# THEM6 Protein THEM6 in Sus scrofa

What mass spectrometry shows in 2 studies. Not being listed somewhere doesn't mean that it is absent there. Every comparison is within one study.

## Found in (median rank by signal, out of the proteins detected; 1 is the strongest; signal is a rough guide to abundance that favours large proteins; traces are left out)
caudate nucleus	no. 1400 of 5100 (1 study)
cerebral cortex	no. 1800 of 4600 (1 study)

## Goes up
backfat of Ningxiang barrow pigs; 240 days vs 60 days of age: 1.4-fold (n=3)